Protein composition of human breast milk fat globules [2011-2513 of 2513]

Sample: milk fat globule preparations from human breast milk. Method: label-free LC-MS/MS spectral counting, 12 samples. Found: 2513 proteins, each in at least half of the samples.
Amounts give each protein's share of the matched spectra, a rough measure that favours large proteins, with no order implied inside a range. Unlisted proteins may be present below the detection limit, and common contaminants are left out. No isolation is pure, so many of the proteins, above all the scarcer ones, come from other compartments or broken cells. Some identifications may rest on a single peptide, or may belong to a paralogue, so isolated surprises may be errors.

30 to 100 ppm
gene name	protein name
ACAP2	Arf-GAP with coiled-coil, ANK repeat and PH domain-containing protein 2
AIFM1	Apoptosis-inducing factor 1, mitochondrial
ALG6	Dolichyl pyrophosphate Man9GlcNAc2 alpha-1,3-glucosyltransferase
ANKFY1	Rabankyrin-5
APH1A	Gamma-secretase subunit APH-1A
ARHGEF2	Rho guanine nucleotide exchange factor 2
ARL6IP1	ADP-ribosylation factor-like protein 6-interacting protein 1
ATL2	Atlastin-2
ATP6AP1	V-type proton ATPase subunit S1
ATP9A	Probable phospholipid-transporting ATPase IIA
ATXN2L	Ataxin-2-like protein
BAIAP2L1	BAR/IMD domain-containing adapter protein 2-like 1
CARS1	Cysteine--tRNA ligase, cytoplasmic
CASP4	Caspase-4
CKAP5	Cytoskeleton-associated protein 5
CTNNA2	Catenin alpha-2
DEFB1	Beta-defensin 1
DHX29	ATP-dependent RNA helicase DHX29
DNAJB9	DnaJ homolog subfamily B member 9
DOLPP1	Dolichyldiphosphatase 1
DRG2	Developmentally-regulated GTP-binding protein 2
EMC10	ER membrane protein complex subunit 10
EMD	Emerin
FAM107B	Protein FAM107B
FITM2	Acyl-coenzyme A diphosphatase FITM2
G0S2	G0/G1 switch protein 2
GAA	Lysosomal alpha-glucosidase
GAK	Cyclin-G-associated kinase
GALM	Galactose mutarotase
GFM1	Elongation factor G, mitochondrial
GIT2	ARF GTPase-activating protein GIT2
GNL1	Guanine nucleotide-binding protein-like 1
GOT2	Aspartate aminotransferase, mitochondrial
GPR108	Protein GPR108
GSTM3	Glutathione S-transferase Mu 3
H3C1	Histone H3.1
HDAC6	Protein deacetylase HDAC6
HNRNPF	Heterogeneous nuclear ribonucleoprotein F
HNRNPL	Heterogeneous nuclear ribonucleoprotein L
HPCAL1	Hippocalcin-like protein 1
ICAM1	Intercellular adhesion molecule 1
ILK	Scaffold protein ILK
JMJD7	Bifunctional peptidase and (3S)-lysyl hydroxylase JMJD7
M6PR	Cation-dependent mannose-6-phosphate receptor
MACROH2A1	Core histone macro-H2A.1
NDUFA10	NADH dehydrogenase [ubiquinone] 1 alpha subcomplex subunit 10, mitochondrial
NOSTRIN	Nostrin
NPEPL1	Probable aminopeptidase NPEPL1
NTN4	Netrin-4
NTPCR	Cancer-related nucleoside-triphosphatase
OXCT1	Succinyl-CoA:3-ketoacid coenzyme A transferase 1, mitochondrial
PAK4	Serine/threonine-protein kinase PAK 4
PCYOX1L	Prenylcysteine oxidase 1-like
PDHA1	Pyruvate dehydrogenase E1 component subunit alpha, somatic form, mitochondrial
PEX11G	Peroxisomal membrane protein 11C
PIP5K1C	Phosphatidylinositol 4-phosphate 5-kinase type-1 gamma
PISD	Phosphatidylserine decarboxylase proenzyme, mitochondrial
PLCG2	1-phosphatidylinositol 4,5-bisphosphate phosphodiesterase gamma-2
PPIL3	Peptidyl-prolyl cis-trans isomerase-like 3
PPP2R5A	Serine/threonine-protein phosphatase 2A 56 kDa regulatory subunit alpha isoform
PPP3CA	Protein phosphatase 3 catalytic subunit alpha
PRPS1	Ribose-phosphate pyrophosphokinase 1
PSMF1	Proteasome inhibitor PI31 subunit
PYCR3	Pyrroline-5-carboxylate reductase 3
RALGAPB	Ral GTPase-activating protein subunit beta
RHOD	Rho-related GTP-binding protein RhoD
RNF170	E3 ubiquitin-protein ligase RNF170
SCAMP4	Secretory carrier-associated membrane protein 4
SELENOP	Selenoprotein P
SELENOT	Thioredoxin reductase-like selenoprotein T
SH3BGRL2	SH3 domain-binding glutamic acid-rich-like protein 2
SH3BGRL3	SH3 domain-binding glutamic acid-rich-like protein 3
SH3YL1	SH3 domain-containing YSC84-like protein 1
SKIV2L	Helicase SKI2W
SNAP47	Synaptosomal-associated protein 47
SNX3	Sorting nexin-3
SPAG9	C-Jun-amino-terminal kinase-interacting protein 4
SPTLC1	Serine palmitoyltransferase 1
STX7	Syntaxin-7
SYT7	Synaptotagmin-7
TBC1D15	TBC1 domain family member 15
TCAF2	TRPM8 channel-associated factor 2
TCIRG1	V-type proton ATPase 116 kDa subunit a 3
TGFBR3	Transforming growth factor beta receptor type 3
TMEM68	Transmembrane protein 68
TNFRSF14	Tumor necrosis factor receptor superfamily member 14
TTC7B	Tetratricopeptide repeat protein 7B
UQCR11	Cytochrome b-c1 complex subunit 10
UQCRFS1	Cytochrome b-c1 complex subunit Rieske, mitochondrial
UROD	Uroporphyrinogen decarboxylase
USP24	Ubiquitin carboxyl-terminal hydrolase 24
VKORC1L1	Vitamin K epoxide reductase complex subunit 1-like protein 1
WDR91	WD repeat-containing protein 91
ZDHHC2	Palmitoyltransferase ZDHHC2

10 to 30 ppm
symbol	protein
ABHD10	Palmitoyl-protein thioesterase ABHD10, mitochondrial
ABHD12	Lysophosphatidylserine lipase ABHD12
ABHD4	(Lyso)-N-acylphosphatidylethanolamine lipase
ACAD9	Complex I assembly factor ACAD9, mitochondrial
ACADSB	Short/branched chain specific acyl-CoA dehydrogenase, mitochondrial
ACER3	Alkaline ceramidase 3
ACOT8	Acyl-coenzyme A thioesterase 8
ACP1	Low molecular weight phosphotyrosine protein phosphatase
ADGRG1	Adhesion G-protein coupled receptor G1
AGPAT3	1-acyl-sn-glycerol-3-phosphate acyltransferase gamma
AGTRAP	Type-1 angiotensin II receptor-associated protein
AIG1	Androgen-induced gene 1 protein
AKTIP	AKT-interacting protein
ALG10/ALG10B	Dol-P-Glc:Glc(2)Man(9)GlcNAc(2)-PP-Dol alpha-1,2-glucosyltransferase
ALG3	Dol-P-Man:Man(5)GlcNAc(2)-PP-Dol alpha-1,3-mannosyltransferase
ALPL	Alkaline phosphatase, tissue-nonspecific isozyme
ANKH	Mineralization regulator ANKH
ANKRD1	Ankyrin repeat domain-containing protein 1
AP1M1	AP-1 complex subunit mu-1
AP2A1/AP2A2	AP-2 complex subunit alpha-1
AP2B1	AP-2 complex subunit beta
APCS	Serum amyloid P-component
APOA2	Apolipoprotein A-II
APOL1	Apolipoprotein L1
ARHGAP26	Rho GTPase-activating protein 26
ARHGEF1	Rho guanine nucleotide exchange factor 1
ARHGEF10L/ARHGEF10	Rho guanine nucleotide exchange factor 10-like protein
ARHGEF6	Rho guanine nucleotide exchange factor 6
ARL6	ADP-ribosylation factor-like protein 6
ARPIN	Arpin
ARRDC1	Arrestin domain-containing protein 1
ASCC3	Activating signal cointegrator 1 complex subunit 3
ASNS	Asparagine synthetase [glutamine-hydrolyzing]
ATG101	Autophagy-related protein 101
ATG3	Ubiquitin-like-conjugating enzyme ATG3
ATG5	Autophagy protein 5
ATG7	Ubiquitin-like modifier-activating enzyme ATG7
ATP11B	Phospholipid-transporting ATPase IF
ATP13A1	Endoplasmic reticulum transmembrane helix translocase
ATP5F1D	ATP synthase F(1) complex subunit delta, mitochondrial
B3GALT5	Beta-1,3-galactosyltransferase 5
BDH1	D-beta-hydroxybutyrate dehydrogenase, mitochondrial
BET1	BET1 homolog
BID	BH3-interacting domain death agonist
BOLA2	BolA-like protein 2
BPNT2	Golgi-resident adenosine 3',5'-bisphosphate 3'-phosphatase
BRCC3	Lys-63-specific deubiquitinase BRCC36
C16orf89	UPF0764 protein C16orf89
C1QTNF1	Complement C1q tumor necrosis factor-related protein 1
C2CD5	C2 domain-containing protein 5
C5orf51	UPF0600 protein C5orf51
C6orf120	UPF0669 protein C6orf120
C7	Complement component C7
C8A	Complement component C8 alpha chain
CA13	Carbonic anhydrase 13
CBR3	Carbonyl reductase [NADPH] 3
CC2D1A	Coiled-coil and C2 domain-containing protein 1A
CCDC25	Coiled-coil domain-containing protein 25
CCDC93	Coiled-coil domain-containing protein 93
CCNY	Cyclin-Y
CCPG1	Cell cycle progression protein 1
CD44	CD44 antigen
CD58	Lymphocyte function-associated antigen 3
CD74	HLA class II histocompatibility antigen gamma chain
CDS2	Phosphatidate cytidylyltransferase 2
CHCHD3	MICOS complex subunit MIC19
CHMP2B	Charged multivesicular body protein 2b
CHMP4C	Charged multivesicular body protein 4c
CHORDC1	Cysteine and histidine-rich domain-containing protein 1
CIAO1	Probable cytosolic iron-sulfur protein assembly protein CIAO1
CLDN23	Claudin-23
CLDN3	Claudin-3
CNBP	CCHC-type zinc finger nucleic acid binding protein
CNOT9	CCR4-NOT transcription complex subunit 9
COL11A1	Collagen alpha-1(XI) chain
COMMD2	COMM domain-containing protein 2
COMMD4	COMM domain-containing protein 4
COMMD7	COMM domain-containing protein 7
COMMD9	COMM domain-containing protein 9
COX6B1	Cytochrome c oxidase subunit 6B1
CPM	Carboxypeptidase M
CPT2	Carnitine O-palmitoyltransferase 2, mitochondrial
CRYBG3	Very large A-kinase anchor protein
CSNK1G3	Casein kinase I isoform gamma-3
CTSB	Cathepsin B
CUL3	Cullin-3
CUL4A	Cullin-4A
CYC1	Cytochrome c1, heme protein, mitochondrial
CYP4F12	Cytochrome P450 4F12
CYSTM1	Cysteine-rich and transmembrane domain-containing protein 1
DAPK2	Death-associated protein kinase 2
DAZAP1	DAZ-associated protein 1
DCAKD	Dephospho-CoA kinase domain-containing protein
DCTD	Deoxycytidylate deaminase
DCTN6	Dynactin subunit 6
DCUN1D1	DCN1-like protein 1
DDHD2	Triacylglycerol hydrolase DDHD2
DDX19A	ATP-dependent RNA helicase DDX19A
DECR2	Peroxisomal 2,4-dienoyl-CoA reductase [(3E)-enoyl-CoA-producing]
DIRAS2	GTP-binding protein Di-Ras2
DLAT	Dihydrolipoyllysine-residue acetyltransferase component of pyruvate dehydrogenase complex, mitochondrial
DNAJA4	DnaJ homolog subfamily A member 4
DNAJC1	DnaJ homolog subfamily C member 1
DNAJC12	DnaJ homolog subfamily C member 12
DNAJC16	DnaJ homolog subfamily C member 16
DNAJC25	DnaJ homolog subfamily C member 25
DNM1L	Dynamin-1-like protein
DOCK1	Dedicator of cytokinesis protein 1
DPM3	Dolichol-phosphate mannosyltransferase subunit 3
DUSP22	Dual specificity protein phosphatase 22
ECI2	Enoyl-CoA delta isomerase 2
EDC4	Enhancer of mRNA-decapping protein 4
EIF4E	Eukaryotic translation initiation factor 4E
EIPR1	EARP and GARP complex-interacting protein 1
ELMO3	Engulfment and cell motility protein 3
EMC4	ER membrane protein complex subunit 4
ENPP4/ENPP7	Bis(5'-adenosyl)-triphosphatase ENPP4
ENTPD5	Nucleoside diphosphate phosphatase ENTPD5
EPHB4	Ephrin type-B receptor 4
EPHX4	Epoxide hydrolase 4
EPN1	Epsin-1
EPS15	Epidermal growth factor receptor substrate 15
ERGIC3	Endoplasmic reticulum-Golgi intermediate compartment protein 3
EXOC7	Exocyst complex component 7
FA2H	Fatty acid 2-hydroxylase
FAIM	Fas apoptotic inhibitory molecule 1
FAM129A	Protein Niban
FAM3B	Protein FAM3B
FAM3C	Protein FAM3C
FBXO7	F-box only protein 7
FGFR1OP	FGFR1 oncogene partner
FHOD1	FH1/FH2 domain-containing protein 1
FLNA	Filamin-A
FUBP3	Far upstream element-binding protein 3
GAMT	Guanidinoacetate N-methyltransferase
GAPVD1	GTPase-activating protein and VPS9 domain-containing protein 1
GBA	Lysosomal acid glucosylceramidase
GBP3	Guanylate-binding protein 3
GDF1	Embryonic growth/differentiation factor 1
GGACT	Gamma-glutamylaminecyclotransferase
GIGYF2	GRB10-interacting GYF protein 2
GIPC2	PDZ domain-containing protein GIPC2
GOLM1	Golgi membrane protein 1
GRN	Progranulin
GSK3B	Glycogen synthase kinase-3 beta
GSTA3	Glutathione S-transferase A3
HAGH	Hydroxyacylglutathione hydrolase, mitochondrial
HNRNPD	Heterogeneous nuclear ribonucleoprotein D0
HNRNPH3	Heterogeneous nuclear ribonucleoprotein H3
HNRNPR	Heterogeneous nuclear ribonucleoprotein R
HOOK1	Protein Hook homolog 1
HPX	Hemopexin
HS1BP3	HCLS1-binding protein 3
HTRA2	Serine protease HTRA2, mitochondrial
IAH1	Isoamyl acetate-hydrolyzing esterase 1 homolog
ICMT	Protein-S-isoprenylcysteine O-methyltransferase
IFI16	Gamma-interferon-inducible protein 16
IGBP1	Immunoglobulin-binding protein 1
IGHV3-30/IGHV3-35	Immunoglobulin heavy variable 3-30
IGHV3-9	Immunoglobulin heavy variable 3-9
IGKV3D-11	Immunoglobulin kappa variable 3D-11
IGSF8	Immunoglobulin superfamily member 8
IL19	Interleukin-19
IL7R	Interleukin-7 receptor subunit alpha
INPPL1	Phosphatidylinositol 3,4,5-trisphosphate 5-phosphatase 2
IP6K1	Inositol hexakisphosphate kinase 1
ISG15	Ubiquitin-like protein ISG15
IVD	Isovaleryl-CoA dehydrogenase, mitochondrial
JTB	Protein JTB
JUP	Junction plakoglobin
KCMF1	E3 ubiquitin-protein ligase KCMF1
KCNK6	Potassium channel subfamily K member 6
KCNN4	Intermediate conductance calcium-activated potassium channel protein 4
KCTD3/SHKBP1	BTB/POZ domain-containing protein KCTD3
KIAA2013	Uncharacterized protein KIAA2013
KIF16B	Kinesin-like protein KIF16B
KLC2	Kinesin light chain 2
KLC3	Kinesin light chain 3
LAMB2	Laminin subunit beta-2
LAMTOR1	Ragulator complex protein LAMTOR1
LAMTOR3	Ragulator complex protein LAMTOR3
LAMTOR4	Ragulator complex protein LAMTOR4
LARP4	La-related protein 4
LCMT1	Leucine carboxyl methyltransferase 1
LEFTY2	Left-right determination factor 2
LEMD2	LEM domain-containing protein 2
LMAN2L	VIP36-like protein
LMBRD1	Lysosomal cobalamin transport escort protein LMBD1
LPCAT3	Lysophospholipid acyltransferase 5
LPIN2	Phosphatidate phosphatase LPIN2
LPP	Lipoma-preferred partner
LSM4	U6 snRNA-associated Sm-like protein LSm4
MAN1A2	Mannosyl-oligosaccharide 1,2-alpha-mannosidase IB
MAN2A1	Alpha-mannosidase 2
MAP2K3	Dual specificity mitogen-activated protein kinase kinase 3
MARVELD1	MARVEL domain-containing protein 1
MBP	Myelin basic protein
MINDY1	Ubiquitin carboxyl-terminal hydrolase MINDY-1
MMAB	Corrinoid adenosyltransferase MMAB
MOB4	MOB-like protein phocein
MOSPD2	Motile sperm domain-containing protein 2
MTCH1	Mitochondrial carrier homolog 1
MTMR1	Phosphatidylinositol-3-phosphate phosphatase MTMR1
MTX2	Metaxin-2
MUC15	Mucin-15
MVB12A	Multivesicular body subunit 12A
NAA50	N-alpha-acetyltransferase 50
NAPB	Beta-soluble NSF attachment protein
NDUFA11	NADH dehydrogenase [ubiquinone] 1 alpha subcomplex subunit 11
NDUFA12	NADH dehydrogenase [ubiquinone] 1 alpha subcomplex subunit 12
NDUFA7	NADH dehydrogenase [ubiquinone] 1 alpha subcomplex subunit 7
NECAP2	Adaptin ear-binding coat-associated protein 2
NEDD8	Ubiquitin-like protein NEDD8
NIPSNAP1	Protein NipSnap homolog 1
NIT1	Deaminated glutathione amidase
NKIRAS2	NF-kappa-B inhibitor-interacting Ras-like protein 2
NMI	N-myc-interactor
NPDC1	Neural proliferation differentiation and control protein 1
NR2C2AP	Nuclear receptor 2C2-associated protein
NRBP1	Nuclear receptor-binding protein
NUBP2	Cytosolic Fe-S cluster assembly factor NUBP2
NUDCD1	NudC domain-containing protein 1
NUDT16	U8 snoRNA-decapping enzyme
NUDT3	Diphosphoinositol polyphosphate phosphohydrolase 1
OAS1	2'-5'-oligoadenylate synthase 1
P2RY2	P2Y purinoceptor 2
P3H1	Prolyl 3-hydroxylase 1
PDPK1	3-phosphoinositide-dependent protein kinase 1
PERP	p53 apoptosis effector related to PMP-22
PEX13	Peroxisomal membrane protein PEX13
PEX3	Peroxisomal biogenesis factor 3
PFDN2	Prefoldin subunit 2
PFDN6	Prefoldin subunit 6
PFKM	ATP-dependent 6-phosphofructokinase, muscle type
PGPEP1	Pyroglutamyl-peptidase 1
PIR	Pirin
PKP3	Plakophilin-3
PLA2G3	Group 3 secretory phospholipase A2
PLAA	Phospholipase A-2-activating protein
PLEKHF1	Pleckstrin homology domain-containing family F member 1
PLLP	Plasmolipin
PLOD3	Multifunctional procollagen lysine hydroxylase and glycosyltransferase LH3
PLXNB3	Plexin-B3
PMPCA	Mitochondrial-processing peptidase subunit alpha
POFUT2	GDP-fucose protein O-fucosyltransferase 2
PPFIA1	Liprin-alpha-1
PPIC	Peptidyl-prolyl cis-trans isomerase C
PPIL1	Peptidyl-prolyl cis-trans isomerase-like 1
PPM1B	Protein phosphatase 1B
PPM1F	Protein phosphatase 1F
PPP2R5C	Serine/threonine-protein phosphatase 2A 56 kDa regulatory subunit gamma isoform
PPP2R5D	Serine/threonine-protein phosphatase 2A 56 kDa regulatory subunit delta isoform
PPP6R3	Serine/threonine-protein phosphatase 6 regulatory subunit 3
PRKAG2	5'-AMP-activated protein kinase subunit gamma-2
PROCR	Endothelial protein C receptor
PTDSS1	Phosphatidylserine synthase 1
PTDSS2	Phosphatidylserine synthase 2
PTER	N-acetyltaurine hydrolase
PTK2	Focal adhesion kinase 1
PTPA	Serine/threonine-protein phosphatase 2A activator
PTPN1	Tyrosine-protein phosphatase non-receptor type 1
PTRHD1	Putative peptidyl-tRNA hydrolase PTRHD1
PYCR1	Pyrroline-5-carboxylate reductase 1, mitochondrial
QPCTL	Glutaminyl-peptide cyclotransferase-like protein
QPRT	Nicotinate-nucleotide pyrophosphorylase [carboxylating]
RAB11FIP1	Rab11 family-interacting protein 1
RAB33B	Ras-related protein Rab-33B
RAB43	Ras-related protein Rab-43
RAB4A	Ras-related protein Rab-4A
RAC2	Ras-related C3 botulinum toxin substrate 2
RAC3	Ras-related C3 botulinum toxin substrate 3
RACGAP1	Rac GTPase-activating protein 1
RAE1	mRNA export factor RAE1
RBBP7	Histone-binding protein RBBP7
REXO2	Oligoribonuclease, mitochondrial
RFFL	E3 ubiquitin-protein ligase rififylin
RIPK1	Receptor-interacting serine/threonine-protein kinase 1
RNASEL	2-5A-dependent ribonuclease
RNF121	E3 ubiquitin ligase RNF121
RNF128	E3 ubiquitin-protein ligase RNF128
RNF213	E3 ubiquitin-protein ligase RNF213
RNF7	RING-box protein 2
RPIA	Ribose-5-phosphate isomerase
RPL36A	Large ribosomal subunit protein eL42
RRAGC/RRAGD	Ras-related GTP-binding protein C
RSU1	Ras suppressor protein 1
SARAF	Store-operated calcium entry-associated regulatory factor
SDF2	Stromal cell-derived factor 2
SDHB	Succinate dehydrogenase [ubiquinone] iron-sulfur subunit, mitochondrial
SEC23A	Protein transport protein Sec23A
SEC23IP	SEC23-interacting protein
SELENOK	Selenoprotein K
SELENOM	Selenoprotein M
SENP8	Sentrin-specific protease 8
SERPINF1	Pigment epithelium-derived factor
SERPINI1	Neuroserpin
SFXN1	Sideroflexin-1
SIAE	Sialate O-acetylesterase
SLC25A13	Calcium-binding mitochondrial carrier protein Aralar2
SLC25A17	Peroxisomal membrane protein PMP34
SLC27A1	Long-chain fatty acid transport protein 1
SLC31A1	High affinity copper uptake protein 1
SLC35A3	UDP-N-acetylglucosamine transporter
SLC35D1	Nucleotide sugar transporter SLC35D1
SLC39A9	Zinc transporter ZIP9
SLC41A3	Solute carrier family 41 member 3
SLC5A6	Sodium-dependent multivitamin transporter
SLC7A1	High affinity cationic amino acid transporter 1
SLPI	Antileukoproteinase
SMIM11A	Small integral membrane protein 11A
SNAPIN	SNARE-associated protein Snapin
SNRPE	Small nuclear ribonucleoprotein E
SNRPF	Small nuclear ribonucleoprotein F
SNRPGP15	Putative small nuclear ribonucleoprotein G-like protein 15
SNX17	Sorting nexin-17
SNX8	Sorting nexin-8
SOAT1	Sterol O-acyltransferase 1
SOD1	Superoxide dismutase [Cu-Zn]
SORD	Sorbitol dehydrogenase
SPINT2	Kunitz-type protease inhibitor 2
SRP19	Signal recognition particle 19 kDa protein
SRP9	Signal recognition particle 9 kDa protein
SRR	Serine racemase
STEAP3	Metalloreductase STEAP3
STK11	Serine/threonine-protein kinase STK11
SULF2	Extracellular sulfatase Sulf-2
SUN2	SUN domain-containing protein 2
TAPT1	Transmembrane anterior posterior transformation protein 1 homolog
TAX1BP3	Tax1-binding protein 3
TBCB	Tubulin-folding cofactor B
TGOLN2	Trans-Golgi network integral membrane protein 2
TIMP4	Metalloproteinase inhibitor 4
TIPRL	TIP41-like protein
TIRAP	Toll/interleukin-1 receptor domain-containing adapter protein
TLCD1	TLC domain-containing protein 1
TM7SF2	Delta(14)-sterol reductase TM7SF2
TMBIM6	Bax inhibitor 1
TMCO4	Transmembrane and coiled-coil domain-containing protein 4
TMEM102	Transmembrane protein 102
TMEM138	Transmembrane protein 138
TMEM214	Transmembrane protein 214
TMEM245	Transmembrane protein 245
TMEM30B	Cell cycle control protein 50B
TMEM41A	Transmembrane protein 41A
TMEM97	Sigma intracellular receptor 2
TOM1L2	TOM1-like protein 2
TRAP1	Heat shock protein 75 kDa, mitochondrial
TRAPPC1	Trafficking protein particle complex subunit 1
TRAPPC2/TRAPPC2B	Trafficking protein particle complex subunit 2
TRAPPC5	Trafficking protein particle complex subunit 5
TRAPPC6B	Trafficking protein particle complex subunit 6B
TRIP4	Activating signal cointegrator 1
TRIP6	Thyroid receptor-interacting protein 6
TRMT112	Multifunctional methyltransferase subunit TRM112-like protein
TRPM4	Transient receptor potential cation channel subfamily M member 4
TSC22D4	TSC22 domain family protein 4
TSPAN15	Tetraspanin-15
TSPAN4	Tetraspanin-4
TTC38	Tetratricopeptide repeat protein 38
TTN	Titin
TUBG1	Tubulin gamma-1 chain
UAP1L1/UAP1	UDP-N-acetylhexosamine pyrophosphorylase-like protein 1
UBE2V2	Ubiquitin-conjugating enzyme E2 variant 2
UBE3A	Ubiquitin-protein ligase E3A
UBQLN2	Ubiquilin-2
UBTD1	Ubiquitin domain-containing protein 1
UMPS	Uridine 5'-monophosphate synthase
UNC13B	Protein unc-13 homolog B
UQCRB	Cytochrome b-c1 complex subunit 7
UQCRQ	Cytochrome b-c1 complex subunit 8
USE1	Vesicle transport protein USE1
VAC14	Protein VAC14 homolog
VAMP3	Vesicle-associated membrane protein 3
VBP1	Prefoldin subunit 3
VCPIP1	Deubiquitinating protein VCPIP1
VPS37A	Vacuolar protein sorting-associated protein 37A
VPS51	Vacuolar protein sorting-associated protein 51 homolog
VSNL1	Visinin-like protein 1
WASF2	Actin-binding protein WASF2
WDR92	WD repeat-containing protein 92
WIPI1	WD repeat domain phosphoinositide-interacting protein 1
XRCC5	X-ray repair cross-complementing protein 5
XRCC6	X-ray repair cross-complementing protein 6
YTHDF1	YTH domain-containing family protein 1
YTHDF2	YTH domain-containing family protein 2
ZDHHC3	Palmitoyltransferase ZDHHC3
ZDHHC9	Palmitoyltransferase ZDHHC9
ZFYVE21	Zinc finger FYVE domain-containing protein 21

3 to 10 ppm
symbol	protein name
ACP2	Lysosomal acid phosphatase
BRI3BP	BRI3-binding protein
C1RL	Complement C1r subcomponent-like protein
CEP41	Centrosomal protein of 41 kDa
CLN3	Battenin
CLSTN3	Calsyntenin-3
COMMD5	COMM domain-containing protein 5
DTD1	D-aminoacyl-tRNA deacylase 1
ECHDC2	Enoyl-CoA hydratase domain-containing protein 2, mitochondrial
FBXO3	F-box only protein 3
FMR1/FXR2	Fragile X messenger ribonucleoprotein 1
FNBP1L	Formin-binding protein 1-like
ITGA1	Integrin alpha-1
LACC1	Purine nucleoside phosphorylase LACC1
PCID2	PCI domain-containing protein 2
PELO	Protein pelota homolog
RBX1	E3 ubiquitin-protein ligase RBX1
RHOU	Rho-related GTP-binding protein RhoU
SLC35C1	GDP-fucose transporter 1
STK38L	Serine/threonine-protein kinase 38-like
ZFP36L1	mRNA decay activator protein ZFP36L1